== Proteins in extracellular vesicles released by control mouse macrophages ==

Extracellular vesicles were collected from cultured mouse macrophages under control conditions and their proteins were profiled by isobaric-tag mass spectrometry. Macrophage vesicles carry cargo such as lipoproteins, complement and lysosomal enzymes that can act on other immune cells. This material is the baseline against which vesicles from macrophages in a periodontitis-like setting are compared.

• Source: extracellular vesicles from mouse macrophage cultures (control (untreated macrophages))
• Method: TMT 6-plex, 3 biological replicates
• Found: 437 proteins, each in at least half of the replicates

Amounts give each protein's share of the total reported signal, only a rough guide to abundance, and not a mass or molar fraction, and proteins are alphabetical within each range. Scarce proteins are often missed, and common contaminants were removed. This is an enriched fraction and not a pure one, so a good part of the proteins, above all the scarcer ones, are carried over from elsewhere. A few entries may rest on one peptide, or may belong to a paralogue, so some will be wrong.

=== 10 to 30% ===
• Apoe; annotated in: secreted and extracellular space

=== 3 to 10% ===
• Fn1
• Vim

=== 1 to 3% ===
• Actg1; annotated in: cytoplasm and cytoskeleton
• Col1a1; annotated in: secreted and extracellular space
• Col1a2; annotated in: secreted and extracellular space
• Ctsb; annotated in: lysosome and melanosome
• Flna
• H2bc4; annotated in: nucleus and chromosome
• H4c1; annotated in: nucleus and chromosome
• Hist1h2ap; annotated in: nucleus and chromosome
• Mfge8; annotated in: membrane and secreted
• Pkm; annotated in: cytoplasm and nucleus
• Psap
• Tnc; annotated in: secreted and extracellular space

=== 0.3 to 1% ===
• Actr3; annotated in: cytoplasm and cytoskeleton
• C3; annotated in: secreted and cell surface
• Col6a3
• Coro1a
• Eef1a1; annotated in: cytoplasm and nucleus
• Eef2; annotated in: cytoplasm and nucleus
• Elane
• F13a1; annotated in: cytoplasm and secreted
• Fnbp1l
• Ftl1
• H2aj
• Hexa; annotated in: lysosome
• Hspa8; annotated in: cytoplasm and melanosome
• Hspg2
• Itgb4
• Ldha
• Lgals3bp; annotated in: secreted and extracellular space
• Lpl; annotated in: cell membrane and secreted
• Lrp1
• Mmp12
• Pdcd6ip; annotated in: cytoplasm and cytosol
• Pla2g7; annotated in: secreted and extracellular space
• Plec; annotated in: cytoplasm and cytoskeleton
• Pon2; annotated in: membrane
• Prdx1
• Rras; annotated in: cell membrane
• Saa3; annotated in: secreted
• Thbs1
• Tln1; annotated in: cell projection and ruffle membrane
• Tuba1a; annotated in: cytoplasm and cytoskeleton
• Vcp; annotated in: cytoplasm and cytosol

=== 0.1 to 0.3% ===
• Adssl1
• Ahcy; annotated in: cytoplasm and melanosome
• Anxa1
• Anxa5
• Aoc3
• App
• Arf2; annotated in: Golgi
• Atp6v1a
• Atrn; annotated in: cell membrane
• C1qb; annotated in: secreted and cell surface
• C1qc; annotated in: secreted and cell surface
• C1rb; annotated in: secreted and cell surface
• Cald1
• Capn9; annotated in: cytoplasm
• Capzb
• Cct3
• Cct5; annotated in: cytoplasm and cytoskeleton
• Cd36; annotated in: cell membrane and apical cell membrane
• Cd5l; annotated in: secreted and cytoplasm
• Cd8b; annotated in: membrane
• Chil3; annotated in: secreted and rough endoplasmic reticulum lumen
• Cltc; annotated in: cytoplasmic vesicle membrane and membrane
• Col12a1; annotated in: secreted and extracellular space
• Col3a1; annotated in: secreted and extracellular space
• Col5a1
• Copb2; annotated in: cytoplasm and cytosol
• Cotl1; annotated in: cytoplasm and cytoskeleton
• Ctsd
• Ctsl; annotated in: lysosome and apical cell membrane
• Dmrta2; annotated in: nucleus
• Dpysl2; annotated in: cytoplasm and cytosol
• Dst
• Efemp1; annotated in: secreted and extracellular space
• Eif2ak4
• Emilin2
• Eno1; annotated in: cytoplasm and cell membrane
• F10
• Fabp5; annotated in: cytoplasm and nucleus
• Fermt3; annotated in: cell projection and podosome
• Fignl2; annotated in: cytoplasm and cell cortex
• Fth1; annotated in: cytoplasm and cytoplasmic vesicle
• Fxr1
• Ganab; annotated in: endoplasmic reticulum and Golgi
• Ggh; annotated in: secreted and extracellular space
• Gm9774
• Gnb2; annotated in: cytoplasm and perinuclear region
• Gsn; annotated in: cytoplasm and cytoskeleton
• Gusb; annotated in: lysosome and endoplasmic reticulum
• H2-D1
• Hexb; annotated in: lysosome and cytoplasmic vesicle
• Icam5; annotated in: membrane
• Igf2r; annotated in: Golgi and endosome membrane
• Itgb2
• Itm2b; annotated in: Golgi and cell membrane
• Lamc1
• Lcat; annotated in: secreted
• Lcorl
• Lgals3
• Lmna; annotated in: nucleus and nucleoplasm
• Man2b1; annotated in: lysosome
• Map4
• Masp1
• Mdh2
• Mgat3
• Msn; annotated in: cell membrane and cytoplasm
• Myh2; annotated in: cytoplasm and myofibril
• Myh9; annotated in: cytoplasm and cytoskeleton
• Nucb1
• P06330 (Ig heavy chain V region AC38 205.12)
• Plod1; annotated in: rough endoplasmic reticulum membrane
• Pltp; annotated in: secreted and nucleus
• Pmel
• Psmb8
• Qsox1; annotated in: Golgi and secreted
• Rac2
• Rps18
• Rrbp1
• Sfn; annotated in: cytoplasm and nucleus
• Sox12; annotated in: nucleus
• Stab1; annotated in: membrane
• Taldo1
• Thbs2
• Thbs4; annotated in: endoplasmic reticulum and sarcoplasmic reticulum
• Treh
• Uba1; annotated in: cytoplasm and mitochondrion
• Usp6nl; annotated in: Golgi and cytoplasmic vesicle
• Wdr1; annotated in: cytoplasm and cytoskeleton
• Ywhag; annotated in: cytoplasm and cytosol
• Zfp346

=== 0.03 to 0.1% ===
• 1700009N14Rik
• Aco1; annotated in: cytoplasm and cytosol
• Actg2; annotated in: cytoplasm and cytoskeleton
• Adck5; annotated in: membrane
• Ahnak
• Aldh16a1
• Aldh3a1
• Aldoa
• Aldob; annotated in: cytoplasm and cytosol
• Anpep; annotated in: cell membrane
• Apmap; annotated in: membrane
• Arcn1; annotated in: cytoplasm and Golgi
• Arhgdib
• Arl16
• Arl8b
• Arpc1b
• Arpc2; annotated in: cytoplasm and cytoskeleton
• Arpc3
• Asl
• Ass1; annotated in: cytoplasm and cytosol
• Atp6v1b2; annotated in: apical cell membrane and melanosome
• Bhmt; annotated in: cytoplasm and cytosol
• Blvrb
• C1qa; annotated in: secreted and cell surface
• C1qtnf3
• Calm3; annotated in: cytoplasm and cytoskeleton
• Cap1; annotated in: cell membrane
• Cast
• Cdan1
• Cdc42; annotated in: cell membrane and midbody
• Cfb
• Cfl1
• Clic1; annotated in: nucleus and cytoplasm
• Cndp2; annotated in: cytoplasm
• Col5a2; annotated in: secreted and extracellular space
• Col6a1; annotated in: secreted and extracellular space
• Col6a2; annotated in: secreted and extracellular space
• Comp; annotated in: secreted and extracellular space
• Copa
• Copb1; annotated in: cytoplasm and Golgi
• Cs; annotated in: mitochondrion
• Ctsc
• Ctss
• Dars1; annotated in: cytoplasm
• Dnm1
• Dync1h1; annotated in: cytoplasm and cytoskeleton
• Efcab11
• Efemp2
• Egr2
• Ehd4; annotated in: early endosome membrane and recycling endosome membrane
• Emilin1; annotated in: secreted and extracellular space
• Eml2
• Fam171b; annotated in: cytoplasmic granule and membrane
• Fbn1; annotated in: secreted and extracellular space
• Fcgrt
• Fgl2; annotated in: secreted
• Flnc; annotated in: cytoplasm and membrane
• Gapdh
• Gars1; annotated in: cytoplasm and mitochondrion
• Gdi1; annotated in: cytoplasm and Golgi
• Gm8797
• Grn; annotated in: secreted and lysosome
• H2-K1
• H2-Ke6
• H2ax; annotated in: nucleus and chromosome
• H3c14
• Hk3
• Hpcal1
• Hsp90aa1; annotated in: nucleus and cytoplasm
• Hsp90ab1; annotated in: cytoplasm and melanosome
• Hspa1a; annotated in: cytoplasm and nucleus
• Hspa5; annotated in: endoplasmic reticulum and melanosome
• Hspa9; annotated in: mitochondrion and nucleus
• Idh1; annotated in: cytoplasm and cytosol
• Igfals
• Iqgap1; annotated in: cell membrane and nucleus
• Itgal
• Itgax; annotated in: membrane
• Lamb1
• Ldhb
• Lman1l; annotated in: endoplasmic reticulum
• Lypla2; annotated in: cytoplasm
• Marco; annotated in: cell membrane
• Mcf2l
• Mgam
• Mrc1; annotated in: endosome membrane and cell membrane
• Myl12a
• Myl6
• Nid1; annotated in: secreted and extracellular space
• Notch3; annotated in: cell membrane and nucleus
• Pabpc5
• Pafah1b1; annotated in: cytoplasm and cytoskeleton
• Pcolce
• Pcyox1
• Pdia3; annotated in: endoplasmic reticulum and melanosome
• Pepd
• Pgd; annotated in: cytoplasm
• Pgm1; annotated in: cytoplasm
• Pkp1; annotated in: nucleus and cytoplasm
• Plau; annotated in: secreted
• Plod3; annotated in: rough endoplasmic reticulum and endoplasmic reticulum
• Ppia; annotated in: cytoplasm and secreted
• Ppp1r42
• Ppp2cb; annotated in: cytoplasm and nucleus
• Ppp2r2d
• Prdx4
• Prpf19; annotated in: nucleus and nucleoplasm
• Psmb1
• Psmd7
• Ptpn18
• Ptpn6; annotated in: cytoplasm and nucleus
• Ptx3; annotated in: secreted
• Pygl
• Rab1b
• Rack1; annotated in: cell membrane and cytoplasm
• Rap1b; annotated in: cell membrane and cytoplasm
• Rap2c; annotated in: cytoplasm and recycling endosome membrane
• Rgn; annotated in: cytoplasm
• Rgp1
• Rpl37a; annotated in: cytoplasm
• Rpl7; annotated in: cytoplasm
• Rplp0; annotated in: nucleus and cytoplasm
• Rps3
• Rps9
• Rpsa; annotated in: cell membrane and cytoplasm
• S100a6; annotated in: nucleus and cytoplasm
• Saa2
• Scpep1; annotated in: secreted
• Sdcbp
• Serpinb6a
• Sf3b2; annotated in: nucleus
• Sh3bgrl3; annotated in: cytoplasm and cytosol
• Spp1
• Tagln2
• Tcaim
• Tcp1; annotated in: cytoplasm and cytosol
• Tgm2; annotated in: cytoplasm and cytosol
• Thbs3
• Tkt
• Tlk1; annotated in: nucleus
• Tmf1
• Tspyl1; annotated in: nucleus and nucleolus
• Tubb4b; annotated in: cytoplasm and cytoskeleton
• Vta1
• Ywhah; annotated in: cytoplasm
• Ywhaq; annotated in: cytoplasm
• Ywhaz

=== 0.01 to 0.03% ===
• 2210010C04Rik
• Acadm
• Acly
• Actn1
• Actn3
• Actn4
• Actr2
• Adam10
• Aebp1
• Amer1
• Anln
• Anxa4
• Arpc5
• Atp5f1a
• B2m
• Capg
• Cat
• Cct4
• Cct7
• Cd44
• Cd63
• Cfhr2
• Col4a5
• Cops4
• Csrp3
• Dctn1
• Dhx15
• Diaph1
• Dync1li1
• Ecm1
• Eid3
• Eif2a
• Eif2b4
• Eif4a1
• Etf1
• Fah
• Fbln1
• Fkbp9
• Fscn1
• Galc
• Gba
• Gm7324
• Gnai2
• H2-Q4
• Hnrnpa3
• Hnrnpf
• Hnrnph1
• Igf2
• Ighe
• Inpp4b
• Lcp1
• Lgals1
• Lgmn
• Ltbp2
• Ms4a2
• Naglu
• Nono
• Npepps
• Nsd2
• Pdlim5
• Pgam1
• Pgam2
• Pgk1
• Pld3
• Pld4
• Ppp1ca
• Psma5
• Psma6
• Psmc1
• Psmd13
• Psmd2
• Ptma
• Pxdn
• Rab5c
• Rab6b
• Rpl4
• Rpl5
• Rps4x
• Rtn3
• Septin7
• Shroom3
• St3gal1
• Sympk
• Tgfb1
• Tie1
• Trem2
• Trim28
• Ttc23l
• Ttn
• Tubb5
• Uri1
• Vars
• Vasp
• Vcl
• Vnn1
• Wls
• Ybx3
• Zfp618
• Zpld1

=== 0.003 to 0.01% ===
• Aars1
• Actr1a
• Aldh2
• Calr
• Cct8
• Cfp
• Cnn3
• Cxcl12
• Eef1b2
• Ehd1
• Eif3f
• Evl
• Fbln2
• Flii
• Glud1
• Gm21992
• H2-Q6
• Hnrnpm
• Hsp90b1
• Hspa1l
• Hspa4
• Idh2
• Katnal2
• Lama4
• Lox
• Nckap1l
• Otub1
• Pacsin2
• Pcbp1
• Pcna
• Plaur
• Postn
• Psma4
• Rad23b
• Rpl12
• Rps13
• Sars
• Septin11
• Septin2
• Smim1
• Stox2
• Tgfbi
• Tubb1
• U2af2
• Vdac1

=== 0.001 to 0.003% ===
• Ap2a2
• Cct2
• Got2
• Hnrnpc
• Kpna4
• Myh6
• P4hb
• Pax7
• Rps3a
• Ruvbl2
• Ubqln1

Apolipoprotein E, which macrophages secrete in large amounts, dominates the list, alongside vesicle-associated proteins such as lactadherin and programmed cell death 6-interacting protein (Alix). Extracellular matrix proteins, including fibronectin, type I collagen chains and tenascin, also rank high and may be co-isolated matrix rather than vesicle cargo. Histones are also present, which is common in vesicle preparations that carry some cell debris.